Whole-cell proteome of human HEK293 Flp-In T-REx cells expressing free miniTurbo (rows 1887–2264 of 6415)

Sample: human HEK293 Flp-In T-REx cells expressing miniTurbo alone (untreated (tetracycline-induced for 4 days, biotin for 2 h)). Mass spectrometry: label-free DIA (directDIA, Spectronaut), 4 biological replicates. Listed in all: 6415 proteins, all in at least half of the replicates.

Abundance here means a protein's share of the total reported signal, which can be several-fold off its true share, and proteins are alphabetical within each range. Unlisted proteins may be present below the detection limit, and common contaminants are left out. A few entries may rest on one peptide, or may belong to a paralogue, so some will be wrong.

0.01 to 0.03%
AAGAB [Q6PD74]; AAMP [Q13685]; AAR2 [Q9Y312]; AARS2 [Q5JTZ9]; AASS [Q9UDR5]; ABCD3 [P28288]; ABCF2 [Q9UG63]; ACTN1 [P12814]; ADD3 [Q9UEY8]; AFG3L2 [Q9Y4W6]; ALDH16A1 [Q8IZ83]; ALDH1B1 [P30837]; ALDH3A2 [P51648]; ALG10/ALG10B [Q5BKT4]; AP2M1 [Q96CW1]; AP3B1 [O00203]; ARFGAP1 [Q8N6T3]; ARHGEF2 [Q92974]; ARMC6 [Q6NXE6]; ARPC1A [Q92747]; ASF1B [Q9NVP2]; ATG4B [Q9Y4P1]; ATXN7L3B [Q96GX2].
AUP1 [Q9Y679]; BAG2 [O95816]; BASP1 [P80723]; BNIP1 [Q12981]; BNIP2 [Q12982]; BROX [Q5VW32]; C8orf33 [Q9H7E9]; C8orf82 [Q6P1X6]; CA8 [P35219]; CALD1 [Q05682]; CASP8 [Q14790]; CC2D1A [Q6P1N0]; CCAR1 [Q8IX12]; CCDC86 [Q9H6F5]; CD59 [P13987]; CDC27 [P30260]; CDK5 [Q00535]; CDK5RAP3 [Q96JB5]; CDK9 [P50750]; CDV3 [Q9UKY7]; CELF2 [O95319]; CERS6 [Q6ZMG9]; CGGBP1 [Q9UFW8].
CHAMP1 [Q96JM3]; CHLSN [Q9BRJ6]; CLN6 [Q9NWW5]; CLPB [Q9H078]; CMTM6 [Q9NX76]; COMMD6 [Q7Z4G1]; COMT [P21964]; COPG1 [Q9Y678]; CORO1B [Q9BR76]; CPT2 [P23786]; CRK [P46108]; CSTF2T [Q9H0L4]; CUL4B [Q13620]; CYB5B [O43169]; CYB5R1 [Q9UHQ9]; CYFIP1 [Q7L576]; DCTN4 [Q9UJW0]; DCTN6 [O00399]; DCUN1D1 [Q96GG9]; DDX50 [Q9BQ39]; DERPC [P0CG12]; DESI1 [Q6ICB0]; DHCR24 [Q15392].
DHRS7 [Q9Y394]; DHX16 [O60231]; DIMT1 [Q9UNQ2]; DIS3 [Q9Y2L1]; DNAJA3 [Q96EY1]; DNMT1 [P26358]; DPF2 [Q92785]; DSP [P15924]; EIF1B [O60739]; EIF4G3 [O43432]; EIF5B [O60841]; ELP3 [Q9H9T3]; EMC4 [Q5J8M3]; ENOPH1 [Q9UHY7]; EPS15L1 [Q9UBC2]; ERO1A [Q96HE7]; EXOSC5 [Q9NQT4]; FAHD1 [Q6P587]; FAM241A [Q8N8J7]; FBL [P22087]; FBXO4 [Q9UKT5]; FDXR [P22570]; FECH [P22830].
FKBP1A [P62942]; FKBP2 [P26885]; FMR1 [Q06787]; FOXC1 [Q12948]; FXN [Q16595]; GALNT2 [Q10471]; GAPVD1 [Q14C86]; GATAD2B [Q8WXI9]; GATC [O43716]; GATD1 [Q8NB37]; GCA [P28676]; GEMIN5 [Q8TEQ6]; GET1 [O00258]; GINS1 [Q14691]; GINS2 [Q9Y248]; GINS3 [Q9BRX5]; GIPC1 [O14908]; GM2A [P17900]; GMEB2 [Q9UKD1]; GOLT1B [Q9Y3E0]; GON7 [Q9BXV9]; GOSR1 [O95249]; GPAA1 [O43292].
GPKOW [Q92917]; GPX1 [P07203]; GRHPR [Q9UBQ7]; GRWD1 [Q9BQ67]; GSK3A [P49840]; GSTZ1 [O43708]; GTF2A1 [P52655]; GTF3C5 [Q9Y5Q8]; HDAC1 [Q13547]; HDGFL3 [Q9Y3E1]; HDHD5 [Q9BXW7]; HEBP1 [Q9NRV9]; HGH1 [Q9BTY7]; HIBCH [Q6NVY1]; HINT2 [Q9BX68]; HNRNPA1 [P09651]; HNRNPH2 [P55795]; HTRA2 [O43464]; IGF2BP2 [Q9Y6M1]; IKBIP [Q70UQ0]; IPO11 [Q9UI26]; IST1 [P53990]; KCTD15 [Q96SI1].
KDM1A [O60341]; KIF11 [P52732]; KPNA1 [P52294]; KRI1 [Q8N9T8]; KTN1 [Q86UP2]; LAMTOR2 [Q9Y2Q5]; LAMTOR3 [Q9UHA4]; LARP7 [Q4G0J3]; LAS1L [Q9Y4W2]; LCMT1 [Q9UIC8]; LEMD2 [Q8NC56]; LIG3 [P49916]; LLGL1 [Q15334]; LMAN1 [P49257]; LMNB2 [Q03252]; LSM1 [O15116]; LSS [P48449]; LXN [Q9BS40]; LYRM7 [Q5U5X0]; MACROD1 [Q9BQ69]; MAP2K2 [P36507]; MAPK3 [P27361]; MAST4 [O15021].
MCFD2 [Q8NI22]; MED18 [Q9BUE0]; METAP1 [P53582]; MMS19 [Q96T76]; MMTAG2 [Q9BU76]; MOGS [Q13724]; MPC1 [Q9Y5U8]; MPDU1 [O75352]; MPG [P29372]; MPP1 [Q00013]; MRPL19 [P49406]; MRPL2 [Q5T653]; MRPL32 [Q9BYC8]; MRPL37 [Q9BZE1]; MRPL39 [Q9NYK5]; MRPS18B [Q9Y676]; MRPS18C [Q9Y3D5]; MRPS25 [P82663]; MRPS31 [Q92665]; MRRF [Q96E11]; MSI1 [O43347]; MTARC1 [Q5VT66]; MTHFD1L [Q6UB35].
MTMR14 [Q8NCE2]; MYEF2 [Q9P2K5]; NAA25 [Q14CX7]; NADSYN1 [Q6IA69]; NAT10 [Q9H0A0]; NCLN [Q969V3]; NDUFA10 [O95299]; NDUFA2 [O43678]; NDUFA9 [Q16795]; NDUFB8 [O95169]; NDUFS4 [O43181]; NDUFV1 [P49821]; NECAP1 [Q8NC96]; NELFA [Q9H3P2]; NELFE [P18615]; NFYA [P23511]; NHLRC2 [Q8NBF2]; NIF3L1 [Q9GZT8]; NIP7 [Q9Y221]; NIT2 [Q9NQR4]; NOB1 [Q9ULX3]; NOC3L [Q8WTT2]; NOP10 [Q9NPE3].
NRF1 [Q16656]; NRGN [Q92686]; NUDT1 [P36639]; NUDT3 [O95989]; NUP133 [Q8WUM0]; NUP205 [Q92621]; NUP98 [P52948]; NVL [O15381]; NXF1 [Q9UBU9]; OCIAD2 [Q56VL3]; OCLN [Q16625]; OPA3 [Q9H6K4]; OTULIN [Q96BN8]; OVCA2 [Q8WZ82]; OXSR1 [O95747]; P3H1 [Q32P28]; PAK4 [O96013]; PALM [O75781]; PALS2 [Q9NZW5]; PAPSS1 [O43252]; PCID2 [Q5JVF3]; PDCL3 [Q9H2J4]; PDHX [O00330].
PIGT [Q969N2]; PIGU [Q9H490]; PIN1 [Q13526]; PIP4K2A [P48426]; PITRM1 [Q5JRX3]; PLAA [Q9Y263]; PLBD2 [Q8NHP8]; PLD3 [Q8IV08]; PLIN3 [O60664]; PLOD1 [Q02809]; PMM2 [O15305]; PNO1 [Q9NRX1]; PNPO [Q9NVS9]; POLA2 [Q14181]; POLR2B [P30876]; POLR2G [P62487]; POLR2I [P36954]; POMP [Q9Y244]; POP7 [O75817]; PPCDC [Q96CD2]; PPOX [P50336]; PPP1R8 [Q12972]; PPP3CA [Q08209].
PPP4R3A [Q6IN85]; PRIM2 [P49643]; PROCR [Q9UNN8]; PRPF40A [O75400]; PRPSAP1 [Q14558]; PRRC2C [Q9Y520]; PTCD3 [Q96EY7]; PTGFRN [Q9P2B2]; PTK7 [Q13308]; PTS [Q03393]; PYGM [P11217]; QNG1 [Q5T6V5]; R3HDM2 [Q9Y2K5]; RAB24 [Q969Q5]; RAB5IF [Q9BUV8]; RAB6A [P20340]; RAB6B [Q9NRW1]; RAB8A [P61006]; RALA [P11233]; RAP1A [P62834]; RBBP9 [O75884]; RDH11 [Q8TC12]; REEP4 [Q9H6H4].
RELA [Q04206]; RETREG3 [Q86VR2]; RGS10 [O43665]; RLIG1 [Q8N999]; RMND1 [Q9NWS8]; RPAP3 [Q9H6T3]; RPS15 [P62841]; RPS23 [P62266]; RPS28 [P62857]; RRBP1 [Q9P2E9]; RRP1 [P56182]; RTN4 [Q9NQC3]; RWDD4 [Q6NW29]; SAFB [Q15424]; SAMHD1 [Q9Y3Z3]; SAP18 [O00422]; SCARB1 [Q8WTV0]; SCCPDH [Q8NBX0]; SCO2 [O43819]; SCRN1 [Q12765]; SDHD [O14521]; SEC24A [O95486]; SEC31A [O94979].
SEH1L [Q96EE3]; SEPTIN8 [Q92599]; SEPTIN9 [Q9UHD8]; SERPINB6 [P35237]; SKIC2 [Q15477]; SLC1A3 [P43003]; SLC25A21 [Q9BQT8]; SLC25A24 [Q6NUK1]; SLC30A7 [Q8NEW0]; SLC35B2 [Q8TB61]; SLC38A2 [Q96QD8]; SLK [Q9H2G2]; SMIM12 [Q96EX1]; SMNDC1 [O75940]; SMPDL3B [Q92485]; SNAP23 [O00161]; SNRPB2 [P08579]; SNX1 [Q13596]; SNX27 [Q96L92]; SNX6 [Q9UNH7]; SORT1 [Q99523]; SPAG9 [O60271]; SPOUT1 [Q5T280].
SREK1 [Q8WXA9]; SRP19 [P09132]; SRSF5 [Q13243]; SSU72 [Q9NP77]; STEEP1 [Q9H5V9]; SUCLG1 [P53597]; SULT1A1 [P50225]; SYNGR1 [O43759]; SYNJ2BP [P57105]; SYPL1 [Q16563]; TAF15 [Q92804]; TAX1BP3 [O14907]; TBC1D15 [Q8TC07]; TBCD [Q9BTW9]; TBRG4 [Q969Z0]; TEX264 [Q9Y6I9]; TFCP2 [Q12800]; TFIP11 [Q9UBB9]; THEM4 [Q5T1C6]; TMED1 [Q13445]; TMEM41A [Q96HV5]; TOM1L1 [O75674]; TOR1AIP1 [Q5JTV8].
TP53RK [Q96S44]; TPRKB [Q9Y3C4]; TRAF2 [Q12933]; TRAPPC5 [Q8IUR0]; TRMT1 [Q9NXH9]; TRMT2A [Q8IZ69]; TRNT1 [Q96Q11]; TSEN34 [Q9BSV6]; TSG101 [Q99816]; TTC1 [Q99614]; TTC4 [O95801]; TWF2 [Q6IBS0]; U2AF1 [Q01081]; UBA3 [Q8TBC4]; UBE2C [O00762]; UBE2G2 [P60604]; UBE2O [Q9C0C9]; UBQLN4 [Q9NRR5]; UFL1 [O94874]; UNC45A [Q9H3U1]; UQCC1 [Q9NVA1]; USP11 [P51784]; VAMP3 [Q15836].
VPS45 [Q9NRW7]; VPS4A [Q9UN37]; VTA1 [Q9NP79]; WASL [O00401]; WDR44 [Q5JSH3]; WRNIP1 [Q96S55]; XRCC1 [P18887]; YME1L1 [Q96TA2]; ZC3H15 [Q8WU90]; ZNF622 [Q969S3].